## PF3D7_1432900 SF-assemblin, putative, Plasmodium falciparum

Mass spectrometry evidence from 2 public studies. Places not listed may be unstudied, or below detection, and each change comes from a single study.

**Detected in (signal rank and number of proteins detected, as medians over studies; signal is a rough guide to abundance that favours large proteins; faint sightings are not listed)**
• gametocytes	no. 2100 of 4300 (1 study)
• cultured cells	no. 2100 of 3900 (2 studies, 1900 to 2200)

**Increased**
• Plasmodium falciparum parasites in cultured human red blood cells, whole cell lysate | GID2 knockout vs wild type | 2.1-fold (n=5)